== PTGR1 (Prostaglandin reductase 1), Homo sapiens [Q14914] (entries 1 to 229 of 919) ==

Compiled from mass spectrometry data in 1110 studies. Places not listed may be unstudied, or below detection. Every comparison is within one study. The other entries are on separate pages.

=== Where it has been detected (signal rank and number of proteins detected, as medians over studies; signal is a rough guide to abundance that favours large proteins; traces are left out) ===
- HepaRG cells	no. 37 of 2200 (3 studies, 35 to 51)
- Huh1 cells	no. 74 of 5900 (2 studies, 54 to 94)
- HCCLM3 cells	no. 97 of 5800 (1 study)
- bile	no. 74 of 2000 (2 studies, 67 to 81)
- hepatocyte spheroids	no. 93 of 3200 (3 studies, 75 to 160)
- OE19 cells	no. 110 of 3200 (1 study)
- jejunal enterocytes	no. 170 of 6200 (1 study)
- hepatocytes	no. 140 of 3500 (7 studies, 77 to 270)
- jejunal mucosa	no. 180 of 6400 (1 study)
- pericytes	no. 190 of 6500 (1 study)
- liver spheroids	no. 140 of 3700 (2 studies, 120 to 160)
- liver	no. 180 of 4700 (19 studies, middle half 150 to 260)
- A549 cells (Homo sapiens with Simian adenovirus Y25 with Severe acute respiratory syndrome coronavirus 2)	no. 240 of 6400 (1 study)
- VCaP cells	no. 250 of 6300 (2 studies, 160 to 340)
- hepatocyte-like cells	no. 180 of 3300 (1 study)
- primary hepatocytes	no. 220 of 4900 (3 studies, 52 to 260)
- 2-cell embryo	no. 260 of 6100 (1 study)
- pericytes (Homo sapiens with Human immunodeficiency virus 1 with Severe acute respiratory syndrome coronavirus 2)	no. 270 of 6500 (1 study)
- pericytes (Homo sapiens with Severe acute respiratory syndrome coronavirus 2)	no. 270 of 6500 (1 study)
- A549-ACE2 cells (Homo sapiens with Severe acute respiratory syndrome-related coronavirus)	no. 270 of 5700 (1 study)
- germinal vesicle oocytes	no. 280 of 6000 (1 study)
- kidney cortex	no. 250 of 4600 (2 studies, 200 to 300)
- A549-ACE2 cells	no. 280 of 5700 (3 studies, 280 to 1300)
- SNU-475 cells	no. 120 of 1000 (1 study)
- A549 cells (Homo sapiens with Influenza A virus)	no. 320 of 7100 (4 studies, 240 to 1400)
- A549-ACE2 cells (Homo sapiens with Severe acute respiratory syndrome coronavirus 2)	no. 300 of 5700 (3 studies, 230 to 1200)
- A549 cells (Homo sapiens with Influenza B virus)	no. 310 of 5300 (1 study)
- A549 cells	no. 330 of 6100 (31 studies, middle half 240 to 440)
- NCI-H838 cells	no. 240 of 3100 (1 study)
- osteoblasts	no. 360 of 7100 (1 study)
- hepatic progenitor cells	no. 250 of 3400 (1 study)
- induced hepatocytes	no. 340 of 5900 (1 study)
- retinal pigment epithelium	no. 380 of 7100 (1 study)
- H4 neuroglioma cells	no. 270 of 3500 (1 study)
- UMRC-2 cells	no. 230 of 2400 (1 study)
- kidney tubulointerstitium	no. 390 of 6800 (1 study)
- endometrium	no. 300 of 4000 (1 study)
- skeletal muscle myotubes	no. 290 of 3400 (2 studies, 270 to 310)
- ileum	no. 300 of 3500 (1 study)
- A-498 cells	no. 370 of 5300 (2 studies, 320 to 420)
- glioblastoma stem cells	no. 300 of 3400 (1 study)
- OV81.2 cells	no. 440 of 7200 (1 study)
- H1944 cells	no. 270 of 2700 (1 study)
- oocytes	no. 240 of 1900 (1 study)
- HCC1937 cells	no. 350 of 4100 (1 study)
- placenta barrier model	no. 470 of 7000 (1 study)
- BT-20 cells	no. 440 of 6000 (2 studies, 150 to 730)
- urothelial tumor cells	no. 360 of 3700 (1 study)
- internal thoracic artery endothelial cells	no. 330 of 3000 (1 study)
- urothelial tumoroids	no. 380 of 3800 (1 study)
- intestine	no. 290 of 2200 (1 study)
- A549 cells (Homo sapiens with Human adenovirus C serotype 5)	no. 470 of 5600 (1 study)
- mesangial cells	no. 520 of 6800 (1 study)
- upper respiratory tract swabs (Homo sapiens with Severe acute respiratory syndrome coronavirus 2)	no. 220 of 1200 (1 study)
- blastocyst	no. 490 of 5800 (1 study)
- giant cell tumor of bone cells	no. 550 of 7000 (1 study)
- A549 cells (Homo sapiens with Severe acute respiratory syndrome coronavirus 2)	no. 430 of 4100 (4 studies, 230 to 540)
- endometrial stromal cells	no. 240 of 1300 (1 study)
- Burkitt lymphoma tumor	no. 490 of 4900 (1 study)
- colon goblet cells	no. 590 of 6800 (1 study)
- tumor	no. 560 of 6200 (1 study)
- lung microvascular endothelial cells	no. 500 of 4600 (1 study)
- tear fluid	no. 380 of 2700 (6 studies, 310 to 630)
- kidney tubular epithelial cells	no. 720 of 9200 (1 study)
- head and neck squamous cell carcinoma tumor	no. 730 of 9200 (1 study)
- urothelial cells	no. 660 of 7500 (1 study)
- intestinal organoid monolayers (Homo sapiens with microbial community)	no. 610 of 6300 (1 study)
- kidney	no. 400 of 2700 (10 studies, middle half 220 to 430)
- renal proximal tubular epithelial cells	no. 680 of 7500 (1 study)
- cartilage chondrocytes	no. 440 of 3100 (1 study)
- renal proximal tubular epithelial cells (Homo sapiens with BK polyomavirus)	no. 690 of 7500 (1 study)
- metastatic pancreatic ductal adenocarcinoma tumor	no. 680 of 7000 (1 study)
- urothelial cells (Homo sapiens with BK polyomavirus)	no. 700 of 7500 (1 study)
- intestinal epithelial cell monolayers	no. 600 of 5500 (1 study)
- cardiac endothelial cells	no. 750 of 8400 (1 study)
- synovial membrane	no. 690 of 7000 (1 study)
- dental pulp stem cells	no. 550 of 4400 (1 study)
- QH cells	no. 500 of 3500 (1 study)
- K029A cells	no. 690 of 6600 (1 study)
- dentate gyrus	no. 610 of 4900 (1 study)
- WI-38 cells	no. 440 of 2500 (1 study)
- prostate cancer organoids	no. 740 of 7100 (1 study)
- aortic endothelial cells	no. 690 of 6100 (2 studies, 610 to 760)
- adipocytes	no. 540 of 3700 (2 studies, 320 to 760)
- H1792 cells	no. 480 of 2900 (1 study)
- NCI-H1975 cells	no. 660 of 5500 (2 studies, 550 to 770)
- urinary bladder	no. 500 of 3100 (2 studies, 370 to 620)
- DAOY cells	no. 690 of 5900 (2 studies, 640 to 740)
- MRC-5 cells (Homo sapiens with Simian adenovirus Y25 with Severe acute respiratory syndrome coronavirus 2)	no. 690 of 5900 (1 study)
- BJ-5ta cells	no. 730 of 6400 (1 study)
- kidney organoids	no. 570 of 3800 (2 studies, 530 to 600)
- gingiva	no. 350 of 1400 (1 study)
- osteosarcoma cells	no. 780 of 7100 (1 study)
- lens	no. 300 of 980 (1 study)
- pancreatic β-like cell spheroids	no. 460 of 2400 (1 study)
- blood	no. 290 of 950 (1 study)
- DU145 cells	no. 750 of 6200 (2 studies, 350 to 1200)
- myospheres	no. 480 of 2500 (1 study)
- sperm	no. 610 of 4000 (7 studies, 280 to 1600)
- SCaBER cells	no. 720 of 5400 (1 study)
- colorectal cancer organoids	no. 790 of 6200 (3 studies, 510 to 4000)
- lung endothelial cells	no. 920 of 8500 (1 study)
- A549-hACE2 cells	no. 820 of 6700 (1 study)
- glioma stem cells	no. 840 of 7000 (3 studies, 470 to 2700)
- sweat	no. 310 of 920 (2 studies, 300 to 310)
- prostate	no. 510 of 2500 (3 studies, 390 to 1000)
- skin organoid epidermis	no. 860 of 7100 (1 study)
- SKOV3-IP1 cells	no. 810 of 6300 (1 study)
- organotypic epidermis	no. 840 of 6700 (1 study)
- kidney endothelial cells	no. 950 of 8500 (1 study)
- ocular surface	no. 420 of 1600 (1 study)
- A549-hACE2 cells (Homo sapiens with Severe acute respiratory syndrome coronavirus 2)	no. 860 of 6700 (1 study)
- thoracic aorta	no. 880 of 6800 (1 study)
- brown adipocytes	no. 590 of 3100 (1 study)
- iris	no. 560 of 2800 (1 study)
- pancreatic duct-like organoids	no. 780 of 5200 (2 studies, 600 to 950)
- endothelial cells	no. 560 of 2700 (2 studies, 480 to 650)
- adrenal gland	no. 870 of 6300 (3 studies, 390 to 3100)
- mammary xenograft tumor (Homo sapiens with Mus musculus)	no. 990 of 8100 (1 study)
- trophectoderm stem cells	no. 600 of 3000 (1 study)
- NCI-H1568 cells	no. 930 of 7200 (1 study)
- SNU-387 cells	no. 880 of 6300 (2 studies, 410 to 1300)
- HFFF-TERT fibroblasts (Homo sapiens with human cytomegalovirus)	no. 850 of 5800 (1 study)
- saliva	no. 290 of 650 (6 studies, 180 to 380)
- nasal secretions	no. 420 of 1400 (1 study)
- prefrontal cortex	no. 820 of 5100 (2 studies, 580 to 1100)
- nasal epithelium ALI culture	no. 760 of 4300 (1 study)
- liver endothelial cells	no. 1100 of 8400 (1 study)
- olfactory neuroepithelial cells	no. 630 of 2900 (1 study)
- LX-2 cells	no. 1000 of 7300 (2 studies, 780 to 1200)
- mammary epithelial and breast cancer cell lines	no. 770 of 4300 (1 study)
- SGBS preadipocytes	no. 600 of 2600 (1 study)
- choroid plexus organoids	no. 940 of 6300 (1 study)
- PNT1A cells	no. 860 of 5300 (1 study)
- KM12SM cells	no. 970 of 6700 (1 study)
- right atrium	no. 860 of 5200 (2 studies, 780 to 940)
- carotid artery	no. 550 of 2200 (1 study)
- KM12C cells	no. 980 of 6800 (1 study)
- Huh7 cells	no. 1000 of 7200 (11 studies, middle half 840 to 1900)
- MDA-MB-231-LM2 cells	no. 900 of 5600 (1 study)
- blood outgrowth endothelial cells	no. 1100 of 8300 (1 study)
- MRC-5 cells	no. 720 of 3500 (3 studies, 520 to 770)
- pancreatic neuroendocrine neoplasm	no. 1000 of 7000 (1 study)
- Ishikawa cells	no. 890 of 5400 (2 studies, 720 to 1100)
- duodenum	no. 470 of 1500 (1 study)
- liver metastasis	no. 1000 of 7000 (1 study)
- transplanted colon organoids	no. 840 of 4700 (1 study)
- jejunal enteroids	no. 1000 of 6700 (1 study)
- nasal epithelium ALI culture (Homo sapiens with Severe acute respiratory syndrome coronavirus 2)	no. 800 of 4300 (1 study)
- air-liquid interface bronchial epithelial cultures (Homo sapiens with Rhinovirus C)	no. 540 of 1900 (1 study)
- cervical squamous cell carcinoma cells	no. 980 of 6300 (1 study)
- olfactory bulb	no. 680 of 3000 (2 studies, 640 to 720)
- NCI-H2030 cells	no. 930 of 5600 (2 studies, 500 to 1400)
- limbal epithelial stem cells	no. 790 of 4100 (1 study)
- honeycomb cyst airway	no. 740 of 3500 (1 study)
- LS180 cells	no. 1300 of 11000 (1 study)
- glomerulus	no. 540 of 1800 (4 studies, 430 to 850)
- brain endothelial cells	no. 1200 of 8500 (1 study)
- myoblasts (Homo sapiens with Zika virus)	no. 720 of 3300 (1 study)
- bone marrow mesenchymal stem cells	no. 800 of 4000 (3 studies, 440 to 1300)
- T47D cells	no. 820 of 4300 (8 studies, middle half 700 to 1100)
- microglia	no. 1100 of 7200 (1 study)
- terminal ileum	no. 490 of 1500 (1 study)
- Merkel cell carcinoma xenograft tumor (Homo sapiens with Mus musculus)	no. 1300 of 11000 (1 study)
- lymph node	no. 570 of 2000 (1 study)
- WaGa cells (Homo sapiens with Merkel cell polyomavirus)	no. 820 of 4200 (1 study)
- ovarian tumor	no. 1100 of 7300 (3 studies, 740 to 1600)
- small airway	no. 660 of 2600 (1 study)
- meibomian gland carcinoma cells	no. 800 of 3800 (1 study)
- SK-MEL-28 cells	no. 1400 of 11000 (1 study)
- cancer-associated fibroblasts	no. 1100 of 6700 (2 studies, 960 to 1200)
- brainstem	no. 840 of 4000 (1 study)
- dorsolateral prefrontal cortex	no. 710 of 2800 (1 study)
- Ewing sarcoma cells	no. 1200 of 7300 (1 study)
- cardiac fibroblasts	no. 760 of 3200 (2 studies)
- articular chondrocytes	no. 1200 of 7200 (1 study)
- frontal cortex	no. 820 of 3700 (5 studies, 640 to 1500)
- mesenchymal stem cells	no. 1100 of 6300 (3 studies, 820 to 1200)
- left atrium	no. 1000 of 5300 (1 study)
- coronary artery endothelial cells	no. 860 of 3900 (4 studies, 440 to 1400)
- iPSC-derived myoblasts	no. 1000 of 5700 (1 study)
- SK-MEL-239 cells	no. 950 of 4700 (1 study)
- iPSC-derived dopaminergic neurons	no. 1300 of 8800 (1 study)
- epidermis of skin equivalent	no. 840 of 3700 (1 study)
- A431 cells	no. 1100 of 6200 (4 studies, 960 to 4300)
- left ventricle	no. 990 of 5000 (5 studies, 770 to 2100)
- colon organoids	no. 990 of 4800 (2 studies, 760 to 1200)
- NUGC cells	no. 680 of 2200 (1 study)
- amniotic fluid cells	no. 750 of 2700 (1 study)
- cerebral organoids	no. 1100 of 5700 (8 studies, middle half 760 to 1600)
- low-grade serous ovarian cancer cells	no. 850 of 3400 (1 study)
- HPAC cells	no. 720 of 2400 (3 studies, 340 to 790)
- stratum corneum	no. 870 of 3500 (1 study)
- bronchoalveolar lavage fluid	no. 640 of 1900 (4 studies, 420 to 820)
- ileal surface epithelium	no. 480 of 1100 (1 study)
- patient-derived tumoroids	no. 1200 of 6600 (1 study)
- HUVEC	no. 1100 of 6000 (7 studies, 430 to 2300)
- tumor interstitial fluid	no. 700 of 2200 (1 study)
- endothelial colony forming cells	no. 1400 of 8300 (1 study)
- podocytes	no. 800 of 2900 (1 study)
- OVCAR-3 cells	no. 1300 of 7300 (3 studies, 1200 to 3100)
- medulla oblongata	no. 820 of 2900 (1 study)
- umbilical vein endothelial cells	no. 980 of 4100 (6 studies, 550 to 2700)
- trophectoderm-like cells	no. 1400 of 8600 (1 study)
- white matter	no. 850 of 3100 (4 studies, 830 to 1200)
- myocardium	no. 820 of 2800 (1 study)
- iPSC-derived retinal pigment epithelium	no. 1300 of 7600 (1 study)
- KM12 cells	no. 1000 of 4300 (1 study)
- lentoid bodies	no. 1500 of 8700 (1 study)
- olfactory mucosa	no. 900 of 3300 (1 study)
- bladder cancer cell lines	no. 1100 of 4900 (1 study)
- Hs 766T cells	no. 760 of 2400 (2 studies, 600 to 930)
- BEAS-2B cells	no. 780 of 2500 (3 studies, 97 to 1200)
- amygdala	no. 650 of 1700 (1 study)
- HMEC-1 cells	no. 910 of 3300 (1 study)
- H4 cells	no. 1100 of 5100 (1 study)
- femoral artery	no. 950 of 3600 (1 study)
- substantia nigra	no. 900 of 3200 (4 studies, 660 to 1400)
- skin tumor	no. 1300 of 6500 (1 study)
- semen	no. 430 of 720 (1 study)
- iPSC-derived midbrain progenitor cells	no. 1300 of 6700 (1 study)
- brain microvascular endothelial cells	no. 1100 of 4900 (5 studies, 790 to 1400)
- thyroid gland	no. 1000 of 4100 (2 studies, 880 to 1200)
- dermal fibroblasts	no. 1200 of 5300 (10 studies, middle half 940 to 1800)
- SK-OV-3 cells	no. 1100 of 4400 (4 studies, 620 to 2100)
- SW1463 cells	no. 1500 of 8600 (1 study)
- pancreatic tumor	no. 1200 of 5100 (4 studies, 1000 to 1300)
- epidermis	no. 780 of 2300 (3 studies, 370 to 1400)
- LN-18 cells	no. 780 of 2300 (1 study)